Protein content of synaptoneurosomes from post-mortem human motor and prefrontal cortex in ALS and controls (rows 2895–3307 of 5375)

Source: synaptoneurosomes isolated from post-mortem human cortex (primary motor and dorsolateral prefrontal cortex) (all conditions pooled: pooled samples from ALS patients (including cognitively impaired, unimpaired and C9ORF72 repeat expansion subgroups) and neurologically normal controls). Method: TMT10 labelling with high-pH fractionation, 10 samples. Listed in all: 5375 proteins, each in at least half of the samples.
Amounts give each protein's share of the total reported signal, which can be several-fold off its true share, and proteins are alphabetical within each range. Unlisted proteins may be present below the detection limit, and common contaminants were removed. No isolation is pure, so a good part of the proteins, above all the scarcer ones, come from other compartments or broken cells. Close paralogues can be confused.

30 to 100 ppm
A1BG [P04217] [annotated in: secreted]
ABCA5 [Q8WWZ7] [annotated in: Golgi and lysosome]
ABCF1 [Q8NE71] [annotated in: cytoplasm and nucleus]
ABL2 [P42684] [annotated in: cytoplasm and cytoskeleton]
ACBD6 [Q9BR61] [annotated in: cytoplasm and nucleus]
ACP2 [P11117] [annotated in: lysosome]
ADCK1 [Q86TW2] [annotated in: mitochondrion]
ADCY8 [P40145] [annotated in: cell membrane and basolateral cell membrane]
ADGRB3 [O60242] [annotated in: cell membrane]
ADK [P55263] [annotated in: nucleus and cytoplasm]
ADO [Q96SZ5]
AGFG2 [O95081]
AGO3 [Q9H9G7] [annotated in: cytoplasm and p-body]
AGPAT1 [Q99943] [annotated in: endoplasmic reticulum]
AGPAT4 [Q9NRZ5] [annotated in: endoplasmic reticulum]
AGPAT5 [Q9NUQ2] [annotated in: endoplasmic reticulum and nucleus]
AGRN [O00468] [annotated in: secreted and extracellular space]
AIDA [Q96BJ3]
AIF1L [Q9BQI0] [annotated in: cytoplasm and cytoskeleton]
ANKRD28 [O15084] [annotated in: nucleus and nucleoplasm]
ANP32B [Q92688] [annotated in: nucleus and cytoplasm]
AP3S1 [Q92572] [annotated in: Golgi and cytoplasmic vesicle membrane]
APBA2 [Q99767]
API5 [Q9BZZ5] [annotated in: nucleus and cytoplasm]
ARAP2 [Q8WZ64] [annotated in: cytoplasm]
ARC [Q7LC44] [annotated in: extracellular vesicle membrane and postsynaptic cell membrane]
ARHGDIB [P52566] [annotated in: cytoplasm and cytosol]
ARHGEF6 [Q15052] [annotated in: cell projection and lamellipodium]
ART3 [Q13508] [annotated in: cell membrane]
ARVCF [O00192] [annotated in: cell junction and adherens junction]
ASPA [P45381] [annotated in: cytoplasm and nucleus]
ATG101 [Q9BSB4] [annotated in: cytoplasm and preautophagosomal structure]
ATG9A [Q7Z3C6] [annotated in: preautophagosomal structure membrane and cytoplasmic vesicle]
ATP5PF [P18859] [annotated in: mitochondrion]
ATP6V1G1 [O75348] [annotated in: apical cell membrane]
B3GLCT [Q6Y288] [annotated in: endoplasmic reticulum]
BAG2 [O95816]
BCAR1 [P56945] [annotated in: cell junction and focal adhesion]
BOLA3 [Q53S33] [annotated in: mitochondrion]
BORCS5 [Q969J3] [annotated in: lysosome]
BRINP1 [O60477] [annotated in: cytoplasm]
BTN3A3 [O00478] [annotated in: cell membrane]
C1QL3 [Q5VWW1] [annotated in: secreted]
C6orf136 [Q5SQH8]
CA11 [O75493] [annotated in: secreted]
CA14 [Q9ULX7] [annotated in: membrane]
CABP1 [Q9NZU7] [annotated in: cytoplasm and cytoskeleton]
CACNA1C [Q13936] [annotated in: cell membrane and sarcolemma]
CACNB3 [P54284] [annotated in: cytoplasm]
CACNB4 [O00305]
CAMK1 [Q14012] [annotated in: cytoplasm and nucleus]
CAND2 [O75155] [annotated in: nucleus]
CBLN4 [Q9NTU7] [annotated in: secreted and synapse]
CCDC124 [Q96CT7] [annotated in: cytoplasm and cytoskeleton]
CCDC51 [Q96ER9] [annotated in: mitochondrion]
CCDC85A [Q96PX6] [annotated in: cell junction and adherens junction]
CD44 [P16070] [annotated in: cell membrane and cell projection]
CD55 [P08174] [annotated in: cell membrane and secreted]
CD82 [P27701] [annotated in: cell membrane and cytoplasmic vesicle]
CD99L2 [Q8TCZ2] [annotated in: cell membrane and cell junction]
CDC23 [Q9UJX2]
CDC34 [P49427] [annotated in: cytoplasm and nucleus]
CDH6 [P55285] [annotated in: cell membrane]
CDK16 [Q00536] [annotated in: cytoplasm and cytoplasmic vesicle]
CDS1 [Q92903] [annotated in: endoplasmic reticulum]
CHMP2A [O43633] [annotated in: late endosome membrane and nucleus]
CHN2 [P52757] [annotated in: membrane]
CLIC1 [O00299] [annotated in: nucleus and cytoplasm]
CMC1 [Q7Z7K0] [annotated in: mitochondrion]
CNN3 [Q15417]
COBL [O75128] [annotated in: cell membrane and cytoplasm]
COPS6 [Q7L5N1] [annotated in: nucleus and cytoplasm]
COQ10B [Q9H8M1] [annotated in: mitochondrion]
COQ3 [Q9NZJ6] [annotated in: mitochondrion]
COX7B [P24311] [annotated in: mitochondrion]
CP [P00450] [annotated in: secreted]
CPM [P14384] [annotated in: cell membrane]
CPNE7 [Q9UBL6] [annotated in: cytoplasm and nucleus]
CPNE9 [Q8IYJ1]
CPOX [P36551] [annotated in: mitochondrion]
CPT1C [Q8TCG5] [annotated in: cell projection and dendrite]
CRELD1 [Q96HD1] [annotated in: membrane]
CRYZL1 [O95825] [annotated in: early endosome]
CYB5B [O43169] [annotated in: mitochondrion]
CYBC1 [Q9BQA9] [annotated in: endoplasmic reticulum]
CYTH2 [Q99418] [annotated in: cell membrane and cytoplasm]
DAGLB [Q8NCG7] [annotated in: cell membrane]
DCAF6 [Q58WW2] [annotated in: nucleus]
DCAKD [Q8WVC6]
DCTN6 [O00399] [annotated in: cytoplasm and cytoskeleton]
DCUN1D1 [Q96GG9] [annotated in: nucleus and cytoplasm]
DEFA3/DEFA1 [P59666] [annotated in: secreted]
DEK [P35659] [annotated in: nucleus]
DENND1A [Q8TEH3] [annotated in: cytoplasmic vesicle and clathrin-coated vesicle membrane]
DENR [O43583] [annotated in: cytoplasm]
DGKE [P52429] [annotated in: membrane and cytoplasm]
DGKG [P49619] [annotated in: membrane and cytoplasm]
DGKH [Q86XP1] [annotated in: cytoplasm and cell membrane]
DHCR7 [Q9UBM7] [annotated in: endoplasmic reticulum]
DNAJB11 [Q9UBS4] [annotated in: endoplasmic reticulum]
DNAJC16 [Q9Y2G8] [annotated in: endoplasmic reticulum]
DOCK7 [Q96N67] [annotated in: cell projection and axon]
DTD1 [Q8TEA8] [annotated in: nucleus and cytoplasm]
DTX3 [Q8N9I9] [annotated in: cytoplasm]
DYRK1A [Q13627] [annotated in: nucleus]
EFNB2 [P52799] [annotated in: cell membrane and cell junction]
EFTUD2 [Q15029] [annotated in: nucleus]
EHBP1 [Q8NDI1] [annotated in: cytoplasm and membrane]
EIF2B2 [P49770] [annotated in: cytoplasm and cytosol]
EIF3F [O00303] [annotated in: cytoplasm]
EIF3G [O75821] [annotated in: cytoplasm and nucleus]
EIF5B [O60841] [annotated in: cytoplasm]
EMC2 [Q15006] [annotated in: endoplasmic reticulum]
ENAH [Q8N8S7] [annotated in: cytoplasm and cytoskeleton]
EPHX2 [P34913] [annotated in: cytoplasm and peroxisome]
EPN2 [O95208] [annotated in: cytoplasm and cytoplasmic vesicle]
ERGIC1 [Q969X5] [annotated in: endoplasmic reticulum and Golgi]
ERH [P84090] [annotated in: nucleus]
EVI2A [P22794] [annotated in: membrane]
EWSR1 [Q01844] [annotated in: nucleus and cytoplasm]
F2 [P00734] [annotated in: secreted and extracellular space]
FAH [P16930]
FAIM2 [Q9BWQ8] [annotated in: cell membrane and membrane raft]
FAM3C [Q92520] [annotated in: secreted and cytoplasmic vesicle]
FAM98A [Q8NCA5]
FBXL18 [Q96ME1]
FBXO44 [Q9H4M3]
FLAD1 [Q8NFF5] [annotated in: mitochondrion and cytoplasm]
FUBP1 [Q96AE4] [annotated in: nucleus]
FXR2 [P51116] [annotated in: cytoplasm and cytoplasmic ribonucleoprotein granule]
GABRB3 [P28472] [annotated in: postsynaptic cell membrane and cell membrane]
GALK1 [P51570]
GATB [O75879] [annotated in: mitochondrion]
GATD1 [Q8NB37] [annotated in: secreted and early endosome]
GBF1 [Q92538] [annotated in: Golgi and endoplasmic reticulum]
GCLM [P48507]
GFER [P55789] [annotated in: mitochondrion and cytoplasm]
GGA1 [Q9UJY5] [annotated in: Golgi and endosome membrane]
GIGYF2 [Q6Y7W6]
GIT2 [Q14161]
GMDS [O60547]
GMPPB [Q9Y5P6] [annotated in: cytoplasm]
GNA12 [Q03113] [annotated in: cell membrane and lateral cell membrane]
GNG12 [Q9UBI6] [annotated in: cell membrane]
GNG5 [P63218] [annotated in: cell membrane]
GOLGB1 [Q14789] [annotated in: Golgi]
GOLM1 [Q8NBJ4] [annotated in: Golgi]
GPR37L1 [O60883] [annotated in: cell membrane and cell projection]
GPRASP2 [Q96D09]
GRIK3 [Q13003] [annotated in: cell membrane and postsynaptic cell membrane]
GRK5 [P34947] [annotated in: cytoplasm and nucleus]
GRM1 [Q13255] [annotated in: cell membrane and postsynaptic cell membrane]
GSTT1 [P30711] [annotated in: cytoplasm]
GUCY1A1 [Q02108] [annotated in: cytoplasm]
GYS1 [P13807]
HARS2 [P49590] [annotated in: mitochondrion]
HCCS [P53701] [annotated in: mitochondrion and membrane]
HDGFL3 [Q9Y3E1] [annotated in: nucleus]
HECTD3 [Q5T447] [annotated in: cytoplasm and perinuclear region]
HERC2 [O95714] [annotated in: cytoplasm and cytoskeleton]
HEXB [P07686] [annotated in: lysosome and cytoplasmic vesicle]
HHATL [Q9HCP6] [annotated in: endoplasmic reticulum]
HNRNPH2 [P55795] [annotated in: nucleus and nucleoplasm]
HOMER2 [Q9NSB8] [annotated in: cytoplasm and cell membrane]
HPX [P02790] [annotated in: secreted]
HSPA13 [P48723] [annotated in: microsome and endoplasmic reticulum]
HTATIP2 [Q9BUP3] [annotated in: cytoplasm]
IGHG2 [P01859] [annotated in: secreted and cell membrane]
IGHM [P01871] [annotated in: secreted and cell membrane]
IGSF1 [Q8N6C5] [annotated in: membrane and secreted]
ILF2 [Q12905] [annotated in: nucleus and nucleolus]
ISCA1 [Q9BUE6] [annotated in: mitochondrion]
ISCA2 [Q86U28] [annotated in: mitochondrion]
ISOC1 [Q96CN7]
ITGB4 [P16144] [annotated in: cell membrane and cell junction]
ITM2B [Q9Y287] [annotated in: Golgi and cell membrane]
ITM2C [Q9NQX7] [annotated in: lysosome and cell membrane]
JAKMIP1 [Q96N16] [annotated in: cytoplasm and cytoskeleton]
JAM2 [P57087] [annotated in: cell membrane and cell junction]
KCNIP4 [Q6PIL6] [annotated in: cell membrane and cytoplasm]
KCTD8 [Q6ZWB6] [annotated in: presynaptic cell membrane and postsynaptic cell membrane]
KIAA0930 [Q6ICG6]
KIAA1191 [Q96A73] [annotated in: cytoplasm]
KIAA1549 [Q9HCM3] [annotated in: membrane and cell projection]
KIFBP [Q96EK5] [annotated in: cytoplasm and cytoskeleton]
KPNA6 [O60684]
KRAS [P01116] [annotated in: cell membrane and endomembrane system]
LAMTOR3 [Q9UHA4] [annotated in: late endosome membrane]
LETMD1 [Q6P1Q0] [annotated in: mitochondrion and nucleus]
LIMS1 [P48059] [annotated in: cell junction and focal adhesion]
LMTK2 [Q8IWU2] [annotated in: membrane]
LRP1B [Q9NZR2] [annotated in: membrane]
LRRTM1 [Q86UE6] [annotated in: cell membrane and postsynaptic cell membrane]
LYRM4 [Q9HD34] [annotated in: mitochondrion and nucleus]
M6PR [P20645] [annotated in: lysosome]
MAEA [Q7L5Y9] [annotated in: cytoplasm and nucleus]
MAGI1 [Q96QZ7] [annotated in: cell junction and tight junction]
MAP4K4 [O95819] [annotated in: cytoplasm]
MARK4 [Q96L34] [annotated in: cytoplasm and cytoskeleton]
MARS2 [Q96GW9] [annotated in: mitochondrion]
MB21D2 [Q8IYB1]
MCTP1 [Q6DN14] [annotated in: cytoplasmic vesicle and secretory vesicle]
MCTS1 [Q9ULC4] [annotated in: cytoplasm]
MCU [Q8NE86] [annotated in: mitochondrion]
MEGF9 [Q9H1U4] [annotated in: membrane]
METAP2 [P50579] [annotated in: cytoplasm]
MFSD6 [Q6ZSS7] [annotated in: membrane]
MIGA1 [Q8NAN2] [annotated in: mitochondrion]
MIOS [Q9NXC5] [annotated in: lysosome]
MOB4 [Q9Y3A3] [annotated in: cytoplasm and perinuclear region]
MPC1 [Q9Y5U8] [annotated in: mitochondrion]
MPI [P34949] [annotated in: cytoplasm]
MPV17 [P39210] [annotated in: mitochondrion]
MRM3 [Q9HC36] [annotated in: mitochondrion]
MRPL14 [Q6P1L8] [annotated in: mitochondrion]
MRPL22 [Q9NWU5] [annotated in: mitochondrion]
MRPL38 [Q96DV4] [annotated in: mitochondrion]
MRPL43 [Q8N983] [annotated in: mitochondrion]
MRPL53 [Q96EL3] [annotated in: mitochondrion]
MRPS18B [Q9Y676] [annotated in: mitochondrion]
MRPS26 [Q9BYN8] [annotated in: mitochondrion]
MRPS31 [Q92665] [annotated in: mitochondrion]
MRPS7 [Q9Y2R9] [annotated in: mitochondrion]
MT-ATP8 [P03928] [annotated in: mitochondrion]
MT-CO1 [P00395] [annotated in: mitochondrion]
MT-ND5 [P03915] [annotated in: mitochondrion]
MTFR1L [Q9H019] [annotated in: mitochondrion]
MTM1 [Q13496] [annotated in: cytoplasm and cell membrane]
NAA10/NAA11 [P41227] [annotated in: cytoplasm and nucleus]
NACAD [O15069] [annotated in: cytoplasm and nucleus]
NDUFB1 [O75438] [annotated in: mitochondrion]
NECAB1 [Q8N987] [annotated in: cytoplasm]
NISCH [Q9Y2I1] [annotated in: cell membrane and cytoplasm]
NKIRAS1 [Q9NYS0] [annotated in: cytoplasm]
NLGN4X/NLGN4Y [Q8N0W4] [annotated in: cell membrane and postsynaptic density membrane]
NLRX1 [Q86UT6] [annotated in: mitochondrion]
NT5C1A [Q9BXI3] [annotated in: cytoplasm]
NUDT12 [Q9BQG2] [annotated in: cytoplasm and peroxisome]
NUMB [P49757] [annotated in: cell membrane and endosome membrane]
NWD2 [Q9ULI1]
OPLAH [O14841] [annotated in: cytoplasm and cytosol]
OSBP2 [Q969R2] [annotated in: membrane and cytoplasmic vesicle]
OTUD6B [Q8N6M0]
PACS2 [Q86VP3] [annotated in: endoplasmic reticulum and mitochondrion]
PAFAH1B2 [P68402] [annotated in: cytoplasm]
PALS1 [Q8N3R9] [annotated in: Golgi and cell membrane]
PCDH7 [O60245] [annotated in: cell membrane]
PDE4B [Q07343] [annotated in: cytoplasm and cell membrane]
PELO [Q9BRX2] [annotated in: cytoplasm]
PFDN5 [Q99471] [annotated in: nucleus and cytoplasm]
PHAF1 [Q9BSU1] [annotated in: cytoplasm and preautophagosomal structure]
PHKG1 [Q16816]
PIPSL [A2A3N6] [annotated in: cytoplasm]
PKP1 [Q13835] [annotated in: cell junction and desmosome]
PLAAT3 [P53816] [annotated in: cell membrane and cytoplasm]
PLD1 [Q13393] [annotated in: cytoplasm and perinuclear region]
PLGRKT [Q9HBL7] [annotated in: cell membrane]
PLPP1 [O14494] [annotated in: cell membrane and apical cell membrane]
PNMA8B [Q9ULN7]
PON2 [Q15165] [annotated in: membrane]
PPCS [Q9HAB8]
PPEF1 [O14829]
PPIL1 [Q9Y3C6] [annotated in: nucleus]
PPIL3 [Q9H2H8]
PPIP5K2 [O43314] [annotated in: cytoplasm and cytosol]
PPP1R14A [Q96A00] [annotated in: cytoplasm]
PPP2R5B [Q15173] [annotated in: cytoplasm]
PRCP [P42785] [annotated in: lysosome]
PREB [Q9HCU5] [annotated in: endoplasmic reticulum and nucleus]
PRKAG2 [Q9UGJ0]
PRMT8 [Q9NR22] [annotated in: cell membrane]
PRPF8 [Q6P2Q9] [annotated in: nucleus]
PRPSAP1 [Q14558]
PRR36 [Q9H6K5]
PSMB4 [P28070] [annotated in: cytoplasm and nucleus]
PTMA [P06454] [annotated in: nucleus]
PTMS [P20962]
PTPRK [Q15262] [annotated in: cell junction and adherens junction]
PURG [Q9UJV8] [annotated in: nucleus]
PYCR2 [Q96C36] [annotated in: cytoplasm and mitochondrion]
PYCR3 [Q53H96] [annotated in: cytoplasm]
QPRT [Q15274]
RAB15 [P59190] [annotated in: cell membrane]
RAB33B [Q9H082] [annotated in: Golgi and preautophagosomal structure membrane]
RAD23A [P54725] [annotated in: nucleus]
RAE1 [P78406] [annotated in: cytoplasm and nucleus]
RAP1A [P62834] [annotated in: cell membrane and cytoplasm]
RASA3 [Q14644] [annotated in: cell membrane]
RBMX [P38159] [annotated in: nucleus]
REPS1 [Q96D71] [annotated in: membrane and clathrin-coated pit]
RER1 [O15258] [annotated in: Golgi]
RFTN2 [Q52LD8] [annotated in: cell membrane]
RGS12 [O14924] [annotated in: nucleus and cytoplasm]
RIMS2 [Q9UQ26] [annotated in: cell membrane and synapse]
RIN1 [Q13671] [annotated in: cytoplasm and membrane]
RIPOR1 [Q6ZS17] [annotated in: cytoplasm and Golgi]
RNMT [O43148] [annotated in: nucleus]
RPL37 [P61927] [annotated in: cytoplasm]
RPLP2 [P05387]
RPS20 [P60866] [annotated in: cytoplasm]
RPS24 [P62847] [annotated in: cytoplasm and nucleus]
RPS28 [P62857] [annotated in: cytoplasm and cytosol]
RPS6KB1 [P23443] [annotated in: synapse and synaptosome]
RRAS [P10301] [annotated in: cell membrane]
RTL8C/RTL8A/RTL8B [A6ZKI3]
RTN4IP1 [Q8WWV3] [annotated in: mitochondrion]
RYR3 [Q15413] [annotated in: sarcoplasmic reticulum membrane]
S1PR1 [P21453] [annotated in: cell membrane and endosome]
SAE1 [Q9UBE0] [annotated in: nucleus]
SCN3B [Q9NY72] [annotated in: cell membrane]
SCYL2 [Q6P3W7] [annotated in: cytoplasmic vesicle and clathrin-coated vesicle]
SEC24A [O95486] [annotated in: cytoplasmic vesicle and copii-coated vesicle membrane]
SEC61B [P60468] [annotated in: endoplasmic reticulum]
SEH1L [Q96EE3] [annotated in: chromosome and centromere]
SELENOF [O60613] [annotated in: endoplasmic reticulum]
SENP8 [Q96LD8]
SEPTIN10 [Q9P0V9] [annotated in: cytoplasm and cytoskeleton]
SERPINB9 [P50453] [annotated in: cytoplasm]
SERPINF1 [P36955] [annotated in: secreted and melanosome]
SETD3 [Q86TU7] [annotated in: cytoplasm and nucleus]
SF3B3 [Q15393] [annotated in: nucleus]
SH3PXD2B [A1X283] [annotated in: cytoplasm and cell projection]
SH3RF1 [Q7Z6J0] [annotated in: cytoplasm and perinuclear region]
SHROOM2 [Q13796] [annotated in: apical cell membrane and cell junction]
SIAE [Q9HAT2] [annotated in: lysosome and cytoplasm]
SKIC2 [Q15477] [annotated in: nucleus and cytoplasm]
SLC17A6 [Q9P2U8] [annotated in: cytoplasmic vesicle and secretory vesicle]
SLC25A18 [Q9H1K4] [annotated in: mitochondrion]
SLC25A42 [Q86VD7] [annotated in: mitochondrion]
SLC29A1 [Q99808] [annotated in: basolateral cell membrane and apical cell membrane]
SLC2A5 [P22732] [annotated in: apical cell membrane and cell membrane]
SLC43A2 [Q8N370] [annotated in: cell membrane and basolateral cell membrane]
SLC6A9 [P48067] [annotated in: cell membrane]
SLC7A8 [Q9UHI5] [annotated in: cell membrane and basolateral cell membrane]
SLC9A6 [Q92581] [annotated in: endosome membrane and recycling endosome membrane]
SNF8 [Q96H20] [annotated in: cytoplasm and endosome membrane]
SNTB1 [Q13884] [annotated in: cell membrane and sarcolemma]
SNX32 [Q86XE0]
SORCS3 [Q9UPU3] [annotated in: cell membrane and synaptic cell membrane]
SPATA2 [Q9UM82] [annotated in: cytoplasm and nucleus]
SPOCK2 [Q92563] [annotated in: secreted and extracellular space]
SPTLC1 [O15269] [annotated in: endoplasmic reticulum]
SRC [P12931] [annotated in: cell membrane and mitochondrion]
SRP9 [P49458] [annotated in: cytoplasm]
SRRM2 [Q9UQ35] [annotated in: nucleus]
SRSF2/SRSF8 [Q01130] [annotated in: nucleus and nucleoplasm]
SSR1 [P43307] [annotated in: endoplasmic reticulum]
STK32C [Q86UX6]
STRN3 [Q13033] [annotated in: cytoplasm and membrane]
STUM [Q69YW2] [annotated in: membrane]
STX17 [P56962] [annotated in: endoplasmic reticulum and smooth endoplasmic reticulum membrane]
STX5 [Q13190] [annotated in: endoplasmic reticulum and Golgi]
STX6 [O43752] [annotated in: Golgi and recycling endosome membrane]
SULT1A1/SULT1A2 [P50225] [annotated in: cytoplasm]
SUMO3/SUMO4 [P55854] [annotated in: cytoplasm and nucleus]
SUPV3L1 [Q8IYB8] [annotated in: nucleus and mitochondrion]
SURF1 [Q15526] [annotated in: mitochondrion]
SV2C [Q496J9] [annotated in: cytoplasmic vesicle and secretory vesicle]
SYNM [O15061] [annotated in: cytoplasm and cytoskeleton]
SYPL1 [Q16563] [annotated in: cytoplasmic vesicle membrane and melanosome]
SYT3 [Q9BQG1] [annotated in: cell membrane and cytoplasmic vesicle]
TAMM41 [Q96BW9] [annotated in: mitochondrion]
TAOK2 [Q9UL54] [annotated in: cytoplasmic vesicle membrane and cytoplasm]
TARDBP [Q13148] [annotated in: nucleus and cytoplasm]
TARS3 [A2RTX5] [annotated in: cytoplasm and nucleus]
TATDN1 [Q6P1N9] [annotated in: nucleus]
TBC1D17 [Q9HA65] [annotated in: cytoplasmic vesicle and autophagosome]
TESC [Q96BS2] [annotated in: nucleus and cytoplasm]
TGOLN2 [O43493] [annotated in: cell membrane and Golgi]
THEM6 [Q8WUY1] [annotated in: secreted]
TMCC1 [O94876] [annotated in: endoplasmic reticulum]
TMED2 [Q15363] [annotated in: cytoplasmic vesicle membrane and cytoplasmic vesicle]
TMEM11 [P17152] [annotated in: mitochondrion]
TMEM87A [Q8NBN3] [annotated in: cell membrane and Golgi]
TMEM9 [Q9P0T7] [annotated in: lysosome and late endosome membrane]
TMEM94 [Q12767] [annotated in: endoplasmic reticulum]
TMPO [P42167] [annotated in: nucleus and cytoplasm]
TOMM22 [Q9NS69] [annotated in: mitochondrion]
TOMM40L [Q969M1] [annotated in: mitochondrion]
TOR1A [O14656] [annotated in: endoplasmic reticulum and nucleus]
TPBG [Q13641] [annotated in: cell membrane]
TRAF2 [Q12933] [annotated in: cytoplasm]
TRAPPC14 [Q8WVR3] [annotated in: cytoplasm and cytoskeleton]
TRIM25 [Q14258] [annotated in: cytoplasm and stress granule]
TRMT112 [Q9UI30] [annotated in: nucleus and nucleoplasm]
TSPO [P30536] [annotated in: mitochondrion]
TTC9 [Q92623]
TUBB6 [Q9BUF5] [annotated in: cytoplasm and cytoskeleton]
TUBB8/TUBB8B [Q3ZCM7] [annotated in: cytoplasm and cytoskeleton]
TXLNA [P40222]
TXNDC17 [Q9BRA2] [annotated in: cytoplasm]
UBAP2L [Q14157] [annotated in: nucleus and chromosome]
UBE2K [P61086] [annotated in: cytoplasm]
UBE2Q1 [Q7Z7E8] [annotated in: nucleus and cell projection]
UBE2Z [Q9H832] [annotated in: cytoplasm and nucleus]
UBL4A [P11441] [annotated in: cytoplasm and cytosol]
UBLCP1 [Q8WVY7] [annotated in: nucleus]
UBQLN2 [Q9UHD9] [annotated in: cytoplasm and nucleus]
UBR3 [Q6ZT12] [annotated in: membrane]
UBXN1 [Q04323] [annotated in: cytoplasm]
UFSP2 [Q9NUQ7] [annotated in: endoplasmic reticulum and cytoplasm]
UMPS [P11172]
UQCC1 [Q9NVA1] [annotated in: mitochondrion and cytoplasmic vesicle]
USP8 [P40818] [annotated in: cytoplasm and nucleus]
WASF2 [Q9Y6W5] [annotated in: cytoplasm and cytoskeleton]
WASF3 [Q9UPY6] [annotated in: cytoplasm and cytoskeleton]
WDR19 [Q8NEZ3] [annotated in: cell projection and cilium]
WDR77 [Q9BQA1] [annotated in: nucleus and cytoplasm]
WDR81 [Q562E7] [annotated in: early endosome membrane and late endosome membrane]
WDR82 [Q6UXN9] [annotated in: nucleus and chromosome]
WIPF2 [Q8TF74] [annotated in: cytoplasm and cytoskeleton]
YJEFN3 [A6XGL0]
YOD1 [Q5VVQ6] [annotated in: cytoplasm]